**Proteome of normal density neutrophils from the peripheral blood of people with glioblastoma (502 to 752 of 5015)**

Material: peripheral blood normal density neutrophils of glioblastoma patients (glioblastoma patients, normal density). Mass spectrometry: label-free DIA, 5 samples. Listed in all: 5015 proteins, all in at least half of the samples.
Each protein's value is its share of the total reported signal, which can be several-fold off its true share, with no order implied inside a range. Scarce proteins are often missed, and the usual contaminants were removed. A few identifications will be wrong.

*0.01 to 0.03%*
Arf-GAP with coiled-coil, ANK repeat and PH domain-containing protein 1 (ACAP1); Aconitate hydratase, mitochondrial (ACO2); Acyl-coenzyme A thioesterase 8 (ACOT8); Peroxisomal acyl-coenzyme A oxidase 1 (ACOX1); Disintegrin and metalloproteinase domain-containing protein 10 (ADAM10); Adhesion G protein-coupled receptor G3 (ADGRG3); Alcohol dehydrogenase class-3 (ADH5); Adenosine kinase (ADK); Aldo-keto reductase family 1 member A1 (AKR1A1); Aflatoxin B1 aldehyde reductase member 2 (AKR7A2); Acidic leucine-rich nuclear phosphoprotein 32 family member B (ANP32B); AP-1 complex subunit gamma-1 (AP1G1); AP-1 complex subunit mu-1 (AP1M1); AP-2 complex subunit alpha-1 (AP2A1); AP-3 complex subunit beta-1 (AP3B1).
DCC-interacting protein 13-alpha (APPL1); Adenine phosphoribosyltransferase (APRT); Coatomer subunit delta (ARCN1); Rho GTPase-activating protein 25 (ARHGAP25); Rho guanine nucleotide exchange factor 6 (ARHGEF6); PRA1 family protein 3 (ARL6IP5); ADP-ribosylation factor-like protein 8B (ARL8B); Ubiquitin-like modifier-activating enzyme ATG7 (ATG7); Bifunctional purine biosynthesis protein ATIC (ATIC); Phospholipid-transporting ATPase IF (ATP11B); Sarcoplasmic/endoplasmic reticulum calcium ATPase 2 (ATP2A2); BRISC and BRCA1-A complex member 1 (BABAM1); BH3-interacting domain death agonist (BID); Bridging integrator 2 (BIN2); Biliverdin reductase A (BLVRA).
Complement C3 (C3); C5a anaphylatoxin chemotactic receptor 1 (C5AR1); Multifunctional protein CAD (CAD); Chromobox protein homolog 3 (CBX3); T-complex protein 1 subunit delta (CCT4); T-complex protein 1 subunit epsilon (CCT5); Hsp90 co-chaperone Cdc37 (CDC37); Properdin (CFP); Cytosolic non-specific dipeptidase (CNDP2); Coatomer subunit gamma-1 (COPG1); Coatomer subunit gamma-2 (COPG2); Serine/threonine-protein phosphatase CPPED1 (CPPED1); Cysteine-rich secretory protein 3 (CRISP3); Cysteine-rich secretory protein LCCL domain-containing 2 (CRISPLD2); Exportin-2 (CSE1L).
Tyrosine-protein kinase CSK (CSK); Cathepsin Z (CTSZ); Cullin-2 (CUL2); NADH-cytochrome b5 reductase 3 (CYB5R3); Dolichyl-diphosphooligosaccharide--protein glycosyltransferase 48 kDa subunit (DDOST); D-dopachrome decarboxylase (DDT); ATP-dependent RNA helicase DDX1 (DDX1); Probable ATP-dependent RNA helicase DDX17 (DDX17); Probable ATP-dependent RNA helicase DDX5 (DDX5); Differentially expressed in FDCP 6 homolog (DEF6); ATP-dependent RNA helicase DHX15 (DHX15); Dihydrolipoyl dehydrogenase, mitochondrial (DLD); Dedicator of cytokinesis protein 11 (DOCK11); Docking protein 3 (DOK3); Elongation factor 1-beta (EEF1B2).
Elongation factor 1-delta (EEF1D); 116 kDa U5 small nuclear ribonucleoprotein component (EFTUD2); Eukaryotic translation initiation factor 2 subunit 1 (EIF2S1); Eukaryotic translation initiation factor 3 subunit A (EIF3A); Erlin-2 (ERLIN2); Endoplasmic reticulum resident protein 44 (ERP44); S-formylglutathione hydrolase (ESD); Extended synaptotagmin-1 (ESYT1); Electron transfer flavoprotein subunit beta (ETFB); Protein EVI2B (EVI2B); Exocyst complex component 1 (EXOC1); Exocyst complex component 6 (EXOC6); Ezrin (EZR); Fatty acid-binding protein 5 (FABP5); Fumarylacetoacetase (FAH).
Immunoglobulin alpha Fc receptor (FCAR); Low affinity immunoglobulin gamma Fc region receptor III-B (FCGR3B); Tyrosine-protein kinase Fes/Fps (FES); FYVE, RhoGEF and PH domain-containing protein 3 (FGD3); Peptidyl-prolyl cis-trans isomerase FKBP5 (FKBP5); Formin-binding protein 1 (FNBP1); Ferritin light chain (FTL); Far upstream element-binding protein 1 (FUBP1); Cyclin-G-associated kinase (GAK); Trifunctional purine biosynthetic protein adenosine-3 (GART); Gamma-glutamyl hydrolase (GGH); Glyoxalase domain-containing protein 4 (GLOD4); GEM-interacting protein (GMIP); Guanine nucleotide-binding protein G(i) subunit alpha-3 (GNAI3); Aspartate aminotransferase, cytoplasmic (GOT1).
Beta-adrenergic receptor kinase 1 (GRK2); Beta-glucuronidase (GUSB); Histone H1.0 (H1-0); Hemoglobin subunit beta (HBB); Beta-hexosaminidase subunit beta (HEXB); HLA class I histocompatibility antigen, A alpha chain (HLA-A); Heterogeneous nuclear ribonucleoprotein H3 (HNRNPH3); Heterogeneous nuclear ribonucleoprotein U-like protein 1 (HNRNPUL1); Very-long-chain 3-oxoacyl-CoA reductase (HSD17B12); Peroxisomal multifunctional enzyme type 2 (HSD17B4); Stress-70 protein, mitochondrial (HSPA9); Hypoxia up-regulated protein 1 (HYOU1); Isoleucine--tRNA ligase, cytoplasmic (IARS1); Immunoglobulin heavy constant gamma 1 (IGHG1); Interleukin enhancer-binding factor 2 (ILF2).
Inositol monophosphatase 1 (IMPA1); Inosine-5'-monophosphate dehydrogenase 1 (IMPDH1); Inosine-5'-monophosphate dehydrogenase 2 (IMPDH2); Voltage-gated potassium channel subunit beta-2 (KCNAB2); Lysosome-associated membrane glycoprotein 1 (LAMP1); Leucine--tRNA ligase, cytoplasmic (LARS1); Lymphocyte cytosolic protein 2 (LCP2); LIM and senescent cell antigen-like-containing domain protein 1 (LIMS1); Tyrosine-protein kinase Lyn (LYN); Alpha-mannosidase 2C1 (MAN2C1); Dual specificity mitogen-activated protein kinase kinase 3 (MAP2K3); Mitogen-activated protein kinase 1 (MAPK1); Mitogen-activated protein kinase 14 (MAPK14); [F-actin]-monooxygenase MICAL1 (MICAL1); Macrophage migration inhibitory factor (MIF).
Neprilysin (MME); Matrix metalloproteinase-25 (MMP25); Mannosyl-oligosaccharide glucosidase (MOGS); Myeloid-associated differentiation marker (MYADM); NAD kinase (NADK); N-acetylneuraminate-9-phosphate synthase (NANS); Alpha-soluble NSF attachment protein (NAPA); Asparagine--tRNA ligase, cytoplasmic (NARS1); Protein Niban 1 (NIBAN1); Omega-amidase NIT2 (NIT2); N-myc-interactor (NMI); NAD(P) transhydrogenase, mitochondrial (NNT); NPC intracellular cholesterol transporter 2 (NPC2); Nucleophosmin (NPM1); Cytosolic purine 5'-nucleotidase (NT5C2).
Ubiquitin thioesterase OTUB1 (OTUB1); Immunoglobulin mu heavy chain (P0DOX6); Protein kinase C and casein kinase substrate in neurons protein 2 (PACSIN2); Platelet-activating factor acetylhydrolase IB subunit beta (PAFAH1B1); Bifunctional phosphoribosylaminoimidazole carboxylase/phosphoribosylaminoimidazole succinocarboxamide synthetase (PAICS); Serine/threonine-protein kinase PAK 2 (PAK2); Programmed cell death protein 4 (PDCD4); Sister chromatid cohesion protein PDS5 homolog B (PDS5B); Xaa-Pro dipeptidase (PEPD); Prohibitin-2 (PHB2); 1-phosphatidylinositol 4,5-bisphosphate phosphodiesterase beta-2 (PLCB2); Pleckstrin (PLEK); Phospholipid scramblase 1 (PLSCR1); Plexin-C1 (PLXNC1); Protein PML (PML).
Protein phosphatase 1B (PPM1B); Protein phosphatase 1F (PPM1F); Protein phosphatase 1 regulatory subunit 12A (PPP1R12A); Serine/threonine-protein phosphatase 2A 65 kDa regulatory subunit A alpha isoform (PPP2R1A); Serine/threonine-protein phosphatase 2A 56 kDa regulatory subunit alpha isoform (PPP2R5A); Peroxiredoxin-1 (PRDX1); Prolyl endopeptidase (PREP); Proteasome subunit alpha type-2 (PSMA2); Proteasome subunit alpha type-4 (PSMA4); Proteasome subunit beta type-2 (PSMB2); 26S proteasome regulatory subunit 4 (PSMC1); 26S proteasome regulatory subunit 7 (PSMC2); 26S proteasome regulatory subunit 6A (PSMC3); 26S proteasome regulatory subunit 10B (PSMC6); 26S proteasome non-ATPase regulatory subunit 1 (PSMD1).
26S proteasome non-ATPase regulatory subunit 12 (PSMD12); 26S proteasome non-ATPase regulatory subunit 2 (PSMD2); 26S proteasome non-ATPase regulatory subunit 3 (PSMD3); 26S proteasome non-ATPase regulatory subunit 6 (PSMD6); Proteasome activator complex subunit 2 (PSME2); Paraspeckle component 1 (PSPC1); Polypyrimidine tract-binding protein 1 (PTBP1); Prostaglandin E synthase 3 (PTGES3); Protein-tyrosine kinase 2-beta (PTK2B); Serine/threonine-protein phosphatase 2A activator (PTPA); Tyrosine-protein phosphatase non-receptor type 12 (PTPN12); Glutaminyl-peptide cyclotransferase (QPCT); Ras-related protein Rab-18 (RAB18); Ras-related protein Rab-1A (RAB1A); Ras-related protein Rab-2A (RAB2A).
Ras-related protein Rab-31 (RAB31); Ras-related protein Rab-3D (RAB3D); Ras-related protein Rab-6A (RAB6A); Small ribosomal subunit protein RACK1 (RACK1); RNA-binding protein Raly (RALY); Ran-specific GTPase-activating protein (RANBP1); Ran GTPase-activating protein 1 (RANGAP1); RAS protein activator like-3 (RASAL3); RNA-binding motif protein, X chromosome (RBMX); CapZ-interacting protein (RCSD1); Protein XRP2 (RP2); Large ribosomal subunit protein uL15 (RPL27A); Large ribosomal subunit protein uL30 (RPL7); Small ribosomal subunit protein uS9 (RPS16); Small ribosomal subunit protein eS25 (RPS25).
Small ribosomal subunit protein eS1 (RPS3A); Small ribosomal subunit protein eS4, X isoform (RPS4X); Small ribosomal subunit protein eS6 (RPS6); Ribosomal protein S6 kinase alpha-1 (RPS6KA1); Small ribosomal subunit protein eS8 (RPS8); RuvB-like 1 (RUVBL1); RuvB-like 2 (RUVBL2); Sterile alpha motif domain-containing protein 9 (SAMD9); Serine--tRNA ligase, cytoplasmic (SARS1); Septin-9 (SEPTIN9); SH3 domain-binding glutamic acid-rich-like protein 3 (SH3BGRL3); SH3 domain-containing kinase-binding protein 1 (SH3KBP1); Src kinase-associated phosphoprotein 2 (SKAP2); Mitochondrial adenyl nucleotide antiporter SLC25A24 (SLC25A24); Solute carrier family 25 member 3 (SLC25A3).
Solute carrier family 2, facilitated glucose transporter member 3 (SLC2A3); Choline transporter-like protein 2 (SLC44A2); STE20-like serine/threonine-protein kinase (SLK); Staphylococcal nuclease domain-containing protein 1 (SND1); U5 small nuclear ribonucleoprotein 200 kDa helicase (SNRNP200); Sorting nexin-27 (SNX27); Serrate RNA effector molecule homolog (SRRT); Serine/arginine-rich splicing factor 2 (SRSF2); Hsc70-interacting protein (ST13); Signal transducer and activator of transcription 3 (STAT3); Metalloreductase STEAP4 (STEAP4); Serine/threonine-protein kinase 26 (STK26); Syntaxin-7 (STX7); SUN domain-containing protein 2 (SUN2); Synaptojanin-1 (SYNJ1).
Synaptotagmin-like protein 1 (SYTL1); Tubulin-specific chaperone A (TBCA); Thromboxane-A synthase (TBXAS1); Tudor domain-containing protein 6 (TDRD6); Triokinase/FMN cyclase (TKFC); Cell cycle control protein 50A (TMEM30A); DNA topoisomerase 1 (TOP1); Tripeptidyl-peptidase 1 (TPP1); Translin (TSN); Tubulin--tyrosine ligase-like protein 12 (TTLL12); Tubulin alpha-4A chain (TUBA4A); Elongation factor Tu, mitochondrial (TUFM); Twinfilin-2 (TWF2); Thioredoxin reductase 1, cytoplasmic (TXNRD1); Ubiquitin-like modifier-activating enzyme 6 (UBA6).
Ubiquitin-conjugating enzyme E2 L3 (UBE2L3); Ubiquitin-conjugating enzyme E2 variant 1 (UBE2V1); General vesicular transport factor p115 (USO1); Ubiquitin carboxyl-terminal hydrolase 9X (USP9X); Valine--tRNA ligase (VARS1); Pantetheine hydrolase VNN2 (VNN2); Vacuolar protein sorting-associated protein 26A (VPS26A); Actin nucleation-promoting factor WAS (WAS); Exportin-1 (XPO1); Tyrosine--tRNA ligase, cytoplasmic (YARS1); 14-3-3 protein theta (YWHAQ).